Title: LDBPK_365010 – Paraflagellar rod component, putative, Leishmania donovani [E9BUK9]

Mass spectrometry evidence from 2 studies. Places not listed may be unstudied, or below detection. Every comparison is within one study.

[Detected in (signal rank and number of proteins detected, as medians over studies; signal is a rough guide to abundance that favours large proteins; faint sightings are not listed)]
• cultured cells | #750 of 5800 (2 studies, 720 to 780)

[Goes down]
• 48 h putrescine starvation vs putrescine-supplemented 0 h, in Leishmania donovani ornithine decarboxylase deletion (del-odc) promastigotes: 1.5-fold (n=3)
• 48 h spermidine starvation vs spermidine-supplemented 0 h, in Leishmania donovani spermidine synthase deletion (del-spdsyn) promastigotes: 1.4-fold (n=3)